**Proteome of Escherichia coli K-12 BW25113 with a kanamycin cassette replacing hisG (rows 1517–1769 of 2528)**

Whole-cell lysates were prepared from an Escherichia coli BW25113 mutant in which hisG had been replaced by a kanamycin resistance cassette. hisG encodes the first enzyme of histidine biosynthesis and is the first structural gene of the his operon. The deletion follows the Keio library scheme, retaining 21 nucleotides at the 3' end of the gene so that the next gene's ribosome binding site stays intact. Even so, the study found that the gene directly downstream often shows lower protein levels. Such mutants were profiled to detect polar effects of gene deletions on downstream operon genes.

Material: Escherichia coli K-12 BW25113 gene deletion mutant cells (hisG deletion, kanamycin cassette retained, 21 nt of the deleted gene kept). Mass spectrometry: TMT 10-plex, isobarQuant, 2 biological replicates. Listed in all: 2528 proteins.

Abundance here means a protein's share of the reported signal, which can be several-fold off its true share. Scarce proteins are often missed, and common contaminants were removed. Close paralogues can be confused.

1517. dgt, Deoxyguanosinetriphosphate triphosphohydrolase	95 ppm
1518. yiiS, UPF0381 protein YiiS	95 ppm
1519. yebG, Uncharacterized protein YebG	95 ppm
1520. qseB, Transcriptional regulatory protein QseB	95 ppm
1521. fucU, L-fucose mutarotase	95 ppm
1522. zntR, HTH-type transcriptional regulator ZntR	95 ppm
1523. yeaY, Uncharacterized lipoprotein YeaY	95 ppm
1524. znuC, Zinc import ATP-binding protein ZnuC	95 ppm
1525. yejA, Uncharacterized protein YejA	95 ppm
1526. hemH, Ferrochelatase	95 ppm
1527. nudF, ADP-ribose pyrophosphatase	95 ppm
1528. hybD, Hydrogenase 2 maturation protease	95 ppm
1529. hemW, Heme chaperone HemW	94 ppm
1530. yggU, UPF0235 protein YggU	94 ppm
1531. barA, Signal transduction histidine-protein kinase BarA	94 ppm
1532. yejF, Uncharacterized ABC transporter ATP-binding protein YejF	94 ppm
1533. lolE, Lipoprotein-releasing system transmembrane protein LolE	93 ppm
1534. dbpA, ATP-dependent RNA helicase DbpA	93 ppm
1535. mmuM, Homocysteine S-methyltransferase	93 ppm
1536. trmO, tRNA (adenine(37)-N6)-methyltransferase	93 ppm
1537. fucK, L-fuculokinase	93 ppm
1538. rspR, HTH-type transcriptional repressor RspR	93 ppm
1539. ansA, L-asparaginase 1	93 ppm
1540. frlB, Fructoselysine 6-phosphate deglycase	92 ppm
1541. narP, Nitrate/nitrite response regulator protein NarP	92 ppm
1542. tesB, Acyl-CoA thioesterase 2	92 ppm
1543. nagK, N-acetyl-D-glucosamine kinase	92 ppm
1544. yidR, Uncharacterized protein YidR	92 ppm
1545. yibF, Uncharacterized GST-like protein YibF	92 ppm
1546. ybhA, Pyridoxal phosphate phosphatase YbhA	92 ppm
1547. yeaO, Uncharacterized protein YeaO	92 ppm
1548. yigB, 5-amino-6-(5-phospho-D-ribitylamino)uracil phosphatase YigB	92 ppm
1549. yhdE, dTTP/UTP pyrophosphatase	91 ppm
1550. yihL, Uncharacterized HTH-type transcriptional regulator YihL	91 ppm
1551. nudC, NAD-capped RNA hydrolase NudC	91 ppm
1552. trmH, tRNA (guanosine(18)-2'-O)-methyltransferase	91 ppm
1553. yheV, Uncharacterized protein YheV	91 ppm
1554. tadA, tRNA-specific adenosine deaminase	91 ppm
1555. clpS, ATP-dependent Clp protease adapter protein ClpS	91 ppm
1556. purN, Phosphoribosylglycinamide formyltransferase	91 ppm
1557. mutY, Adenine DNA glycosylase	90 ppm
1558. emtA, Endo-type membrane-bound lytic murein transglycosylase A	90 ppm
1559. purK, N5-carboxyaminoimidazole ribonucleotide synthase	90 ppm
1560. csqR, HTH-type transcriptional repressor CsqR	90 ppm
1561. yjbR, Uncharacterized protein YjbR	90 ppm
1562. yedI, Inner membrane protein YedI	90 ppm
1563. pdxI, Pyridoxine 4-dehydrogenase	90 ppm
1564. syd, Protein Syd	90 ppm
1565. lsrR, Transcriptional regulator LsrR	89 ppm
1566. nudJ, Phosphatase NudJ	89 ppm
1567. rnlA, mRNA endoribonuclease toxin LS	89 ppm
1568. ruvC, Crossover junction endodeoxyribonuclease RuvC	88 ppm
1569. ycjF, UPF0283 membrane protein YcjF	88 ppm
1570. ytfE, Iron-sulfur cluster repair protein YtfE	88 ppm
1571. yfcD, Uncharacterized Nudix hydrolase YfcD	88 ppm
1572. yegP, UPF0339 protein YegP	88 ppm
1573. rcnB, Nickel/cobalt homeostasis protein RcnB	88 ppm
1574. yeiQ, Uncharacterized oxidoreductase YeiQ	88 ppm
1575. inaA, Protein InaA	88 ppm
1576. oppB, Oligopeptide transport system permease protein OppB	87 ppm
1577. moaA, GTP 3',8-cyclase	87 ppm
1578. yceB, Uncharacterized lipoprotein YceB	87 ppm
1579. entB, Enterobactin synthase component B	87 ppm
1580. hslR, Heat shock protein 15	87 ppm
1581. insE1, Transposase InsE for insertion sequence IS3A	87 ppm
1582. ycjN, Putative ABC transporter periplasmic-binding protein YcjN	86 ppm
1583. panE, 2-dehydropantoate 2-reductase	86 ppm
1584. hxpA, Hexitol phosphatase A	86 ppm
1585. etk, Tyrosine-protein kinase etk	86 ppm
1586. curA, NADPH-dependent curcumin reductase	86 ppm
1587. yjbB, Putative inorganic phosphate export protein YjbB	86 ppm
1588. ascG, HTH-type transcriptional regulator AscG	86 ppm
1589. tus, DNA replication terminus site-binding protein	86 ppm
1590. uspD, Universal stress protein D	85 ppm
1591. ppsR, Phosphoenolpyruvate synthase regulatory protein	85 ppm
1592. yagF, D-xylonate dehydratase YagF	85 ppm
1593. fsaA, Fructose-6-phosphate aldolase 1	85 ppm
1594. pdxA, 4-hydroxythreonine-4-phosphate dehydrogenase	85 ppm
1595. grxA, Glutaredoxin 1	85 ppm
1596. ybhB, UPF0098 protein YbhB	85 ppm
1597. argR, Arginine repressor	84 ppm
1598. yjcE, Uncharacterized Na(+)/H(+) exchanger YjcE	84 ppm
1599. mraZ, Transcriptional regulator MraZ	84 ppm
1600. yqgF, Putative pre-16S rRNA nuclease	84 ppm
1601. btsS, Sensor histidine kinase BtsS	83 ppm
1602. ccmE, Cytochrome c-type biogenesis protein CcmE	83 ppm
1603. hypD, Hydrogenase maturation factor HypD	83 ppm
1604. yigI, Medium/long-chain acyl-CoA thioesterase YigI	83 ppm
1605. matP, Macrodomain Ter protein	83 ppm
1606. gluQ, Glutamyl-Q tRNA(Asp) synthetase	83 ppm
1607. artP, Arginine transport ATP-binding protein ArtP	83 ppm
1608. galS, HTH-type transcriptional regulator GalS	83 ppm
1609. lldR, Putative L-lactate dehydrogenase operon regulatory protein	83 ppm
1610. dusC, tRNA-dihydrouridine(16) synthase	82 ppm
1611. cysM, Cysteine synthase B	82 ppm
1612. dgkA, Diacylglycerol kinase	82 ppm
1613. mdtE, Multidrug resistance protein MdtE	82 ppm
1614. dppF, Dipeptide transport ATP-binding protein DppF	82 ppm
1615. epmB, L-lysine 2,3-aminomutase	82 ppm
1616. yebO, Uncharacterized protein YebO	82 ppm
1617. rpiB, Ribose-5-phosphate isomerase B	81 ppm
1618. copA, Copper-exporting P-type ATPase	81 ppm
1619. panZ, PanD regulatory factor	81 ppm
1620. ghxP, Guanine/hypoxanthine permease GhxP	81 ppm
1621. cnoX, Chaperedoxin	81 ppm
1622. exbB, Biopolymer transport protein ExbB	81 ppm
1623. narI, Respiratory nitrate reductase 1 gamma chain	80 ppm
1624. intA, Prophage integrase IntA	80 ppm
1625. cheA, Chemotaxis protein CheA	80 ppm
1626. hha, Hemolysin expression-modulating protein Hha	80 ppm
1627. chrR, Quinone reductase	80 ppm
1628. nuoL, NADH-quinone oxidoreductase subunit L	80 ppm
1629. mqsA, Antitoxin MqsA	80 ppm
1630. mhpR, DNA-binding transcriptional activator MhpR	80 ppm
1631. ldcA, Murein tetrapeptide carboxypeptidase	80 ppm
1632. yfjD, UPF0053 inner membrane protein YfjD	80 ppm
1633. rpoS, RNA polymerase sigma factor RpoS	79 ppm
1634. digH, Glycosyl hydrolase DigH	79 ppm
1635. yrdD, Uncharacterized protein YrdD	79 ppm
1636. yccF, Inner membrane protein YccF	79 ppm
1637. mutT, 8-oxo-dGTP diphosphatase	78 ppm
1638. atoC, Regulatory protein AtoC	78 ppm
1639. modF, ABC transporter ATP-binding protein ModF	78 ppm
1640. potC, Spermidine/putrescine transport system permease protein PotC	78 ppm
1641. rcnR, Transcriptional repressor RcnR	77 ppm
1642. btuR, Corrinoid adenosyltransferase	77 ppm
1643. ibaG, Acid stress protein IbaG	77 ppm
1644. waaB, Lipopolysaccharide 1,6-galactosyltransferase	77 ppm
1645. priA, Replication restart protein PriA	77 ppm
1646. pxpC, 5-oxoprolinase subunit C	77 ppm
1647. zraR, Transcriptional regulatory protein ZraR	77 ppm
1648. ybeL, Uncharacterized protein YbeL	77 ppm
1649. holB, DNA polymerase III subunit delta'	77 ppm
1650. yfaZ, Outer membrane protein YfaZ	77 ppm
1651. folM, Dihydromonapterin reductase	77 ppm
1652. pdeK, Probable cyclic di-GMP phosphodiesterase PdeK	77 ppm
1653. ypeA, Acetyltransferase YpeA	76 ppm
1654. lpxH, UDP-2,3-diacylglucosamine hydrolase	76 ppm
1655. mtfA, Mlc titration factor A	76 ppm
1656. ivy, Inhibitor of vertebrate lysozyme	76 ppm
1657. proV, Glycine betaine/proline betaine transport system ATP-binding protein ProV	76 ppm
1658. apbE, FAD:protein FMN transferase	76 ppm
1659. guaD, Guanine deaminase	76 ppm
1660. yajL, Protein/nucleic acid deglycase 3	76 ppm
1661. ahr, Aldehyde reductase Ahr	76 ppm
1662. mlaF, Intermembrane phospholipid transport system ATP-binding protein MlaF	76 ppm
1663. yacL, UPF0231 protein YacL	76 ppm
1664. insL1, Putative transposase InsL for insertion sequence element IS186A	76 ppm
1665. ycbJ, Uncharacterized protein YcbJ	75 ppm
1666. frmB, S-formylglutathione hydrolase FrmB	75 ppm
1667. nfrA, Bacteriophage adsorption protein A	75 ppm
1668. nhaR, Transcriptional activator protein NhaR	75 ppm
1669. yqcA, Flavodoxin YqcA	75 ppm
1670. greB, Transcription elongation factor GreB	75 ppm
1671. dedA, Protein DedA	75 ppm
1672. exoX, Exodeoxyribonuclease 10	75 ppm
1673. phnO, Aminoalkylphosphonate N-acetyltransferase	74 ppm
1674. mscL, Large-conductance mechanosensitive channel	74 ppm
1675. norR, Anaerobic nitric oxide reductase transcription regulator NorR	74 ppm
1676. sgrR, HTH-type transcriptional regulator SgrR	74 ppm
1677. cadC, Transcriptional activator CadC	74 ppm
1678. secG, Protein-export membrane protein SecG	74 ppm
1679. sdhD, Succinate dehydrogenase hydrophobic membrane anchor subunit	74 ppm
1680. rimJ, [Ribosomal protein uS5]-alanine N-acetyltransferase	73 ppm
1681. kdpD, Sensor protein KdpD	73 ppm
1682. nth, Endonuclease III	73 ppm
1683. nnr, Bifunctional NAD(P)H-hydrate repair enzyme Nnr	73 ppm
1684. yfcZ, UPF0381 protein YfcZ	72 ppm
1685. kduD, 2-dehydro-3-deoxy-D-gluconate 5-dehydrogenase	72 ppm
1686. eptB, Kdo(2)-lipid A phosphoethanolamine 7''-transferase	72 ppm
1687. ynjB, Protein YnjB	72 ppm
1688. amyA, Cytoplasmic alpha-amylase	72 ppm
1689. nlpA, Lipoprotein 28	72 ppm
1690. yegU, Uncharacterized protein YegU	72 ppm
1691. cysH, Phosphoadenosine 5'-phosphosulfate reductase	72 ppm
1692. mepM, Murein DD-endopeptidase MepM	71 ppm
1693. holC, DNA polymerase III subunit chi	71 ppm
1694. rssA, NTE family protein RssA	71 ppm
1695. xerD, Tyrosine recombinase XerD	71 ppm
1696. yieP, Uncharacterized HTH-type transcriptional regulator YieP	71 ppm
1697. yegH, UPF0053 protein YegH	71 ppm
1698. intS, Prophage integrase IntS	71 ppm
1699. fimD, Outer membrane usher protein FimD	71 ppm
1700. dsbD, Thiol:disulfide interchange protein DsbD	71 ppm
1701. frlR, Probable fructoselysine utilization operon transcriptional repressor	71 ppm
1702. yeaE, Methylglyoxal reductase YeaE	71 ppm
1703. menA, 1,4-dihydroxy-2-naphthoate octaprenyltransferase	70 ppm
1704. bdcR, HTH-type transcriptional repressor BdcR	70 ppm
1705. ampE, Protein AmpE	70 ppm
1706. yfgJ, Uncharacterized protein YfgJ	70 ppm
1707. ygdG, Flap endonuclease Xni	70 ppm
1708. yoaE, UPF0053 inner membrane protein YoaE	70 ppm
1709. yddB, Uncharacterized protein YddB	69 ppm
1710. yqaB, Fructose-1-phosphate phosphatase YqaB	69 ppm
1711. mepA, Penicillin-insensitive murein endopeptidase	69 ppm
1712. rbbA, Ribosome-associated ATPase	69 ppm
1713. lipB, Octanoyltransferase	68 ppm
1714. fliA, RNA polymerase sigma factor FliA	68 ppm
1715. tsr, Methyl-accepting chemotaxis protein I	68 ppm
1716. macB, Macrolide export ATP-binding/permease protein MacB	68 ppm
1717. moaD, Molybdopterin synthase sulfur carrier subunit	68 ppm
1718. maa, Maltose O-acetyltransferase	68 ppm
1719. btuD, Vitamin B12 import ATP-binding protein BtuD	67 ppm
1720. rstB, Sensor protein RstB	67 ppm
1721. comR, HTH-type transcriptional repressor ComR	67 ppm
1722. ydbH, Probable phospholipid transport protein YdbH	67 ppm
1723. ispD, 2-C-methyl-D-erythritol 4-phosphate cytidylyltransferase	67 ppm
1724. ycgN, UPF0260 protein YcgN	67 ppm
1725. hybE, Hydrogenase-2 operon protein HybE	67 ppm
1726. yojI, ABC transporter ATP-binding/permease protein YojI	67 ppm
1727. yciN, Protein YciN	67 ppm
1728. bcsB, Cyclic di-GMP-binding protein	67 ppm
1729. mioC, Protein MioC	67 ppm
1730. paaY, Phenylacetic acid degradation protein PaaY	66 ppm
1731. dgcJ, Probable diguanylate cyclase DgcJ	66 ppm
1732. yecD, Isochorismatase family protein YecD	66 ppm
1733. ycjG, L-Ala-D/L-Glu epimerase	66 ppm
1734. nikD, Nickel import ATP-binding protein NikD	66 ppm
1735. nuoN, NADH-quinone oxidoreductase subunit N	66 ppm
1736. ybjQ, UPF0145 protein YbjQ	66 ppm
1737. csrD, RNase E specificity factor CsrD	66 ppm
1738. mdlA, Multidrug resistance-like ATP-binding protein MdlA	66 ppm
1739. treR, HTH-type transcriptional regulator TreR	65 ppm
1740. ydiY, Uncharacterized protein YdiY	65 ppm
1741. fliG, Flagellar motor switch protein FliG	65 ppm
1742. xseB, Exodeoxyribonuclease 7 small subunit	65 ppm
1743. wecD, dTDP-fucosamine acetyltransferase	65 ppm
1744. fliI, Flagellum-specific ATP synthase	65 ppm
1745. cohE, Prophage repressor CohE	65 ppm
1746. lysP, Lysine-specific permease LysP	65 ppm
1747. dcd, dCTP deaminase	65 ppm
1748. yfeD, Uncharacterized protein YfeD	65 ppm
1749. plsX, Phosphate acyltransferase	64 ppm
1750. acpS, Holo-[acyl-carrier-protein] synthase	64 ppm
1751. cdaR, Carbohydrate diacid regulator	64 ppm
1752. mlc, DNA-binding transcriptional repressor Mlc	64 ppm
1753. fepB, Ferric enterobactin-binding periplasmic protein FepB	64 ppm
1754. yebY, Uncharacterized protein YebY	64 ppm
1755. envZ, Sensor histidine kinase EnvZ	64 ppm
1756. cysN, Sulfate adenylyltransferase subunit 1	63 ppm
1757. bcsG, Cellulose biosynthesis protein BcsG	63 ppm
1758. rppH, RNA pyrophosphohydrolase	63 ppm
1759. uidA, Beta-glucuronidase	63 ppm
1760. yehD, Uncharacterized fimbrial-like protein YehD	63 ppm
1761. leuC, 3-isopropylmalate dehydratase large subunit	63 ppm
1762. yjbQ, UPF0047 protein YjbQ	63 ppm
1763. prlF, Antitoxin PrlF	63 ppm
1764. zntB, Zinc transport protein ZntB	63 ppm
1765. metB, Cystathionine gamma-synthase	62 ppm
1766. ppnP, Pyrimidine/purine nucleoside phosphorylase	62 ppm
1767. lpxT, Lipid A 1-diphosphate synthase	62 ppm
1768. xylF, D-xylose-binding periplasmic protein	62 ppm
1769. allE, (S)-ureidoglycine aminohydrolase	62 ppm